## Fibronectin type III-like domain-containing protein (CHLRE_03g200655v5), Chlamydomonas reinhardtii

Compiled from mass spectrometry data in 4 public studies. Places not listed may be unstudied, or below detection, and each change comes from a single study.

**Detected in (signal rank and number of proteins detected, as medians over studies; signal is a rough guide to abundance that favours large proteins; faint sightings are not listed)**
- cultured cells	#5000 of 9200 (2 studies, 3200 to 6800)

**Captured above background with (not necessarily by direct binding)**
- HA-tagged uL5 pull-down (chloramphenicol) vs untagged control pull-down [anti-HA pull-downs from Chlamydomonas reinhardtii cells]: quantified only in uL5 chloramphenicol (n=3)
- uL5c-HA pull-down vs untagged control, both after 15 min at 40 °C [anti-HA pull-downs of plastid ribosomes (uL5c-HA) from Chlamydomonas reinhardtii CC-1690 cells vs anti-HA pull-downs from Chlamydomonas reinhardtii CC-1690 cells without HA-tagged protein]: quantified only in L5-HA 15 min heat (n=3)
- uL5c-HA pull-down vs untagged control, both after 180 min at 40 °C [anti-HA pull-downs of plastid ribosomes (uL5c-HA) from Chlamydomonas reinhardtii CC-1690 cells vs anti-HA pull-downs from Chlamydomonas reinhardtii CC-1690 cells without HA-tagged protein]: quantified only in L5-HA 180 min heat (n=3)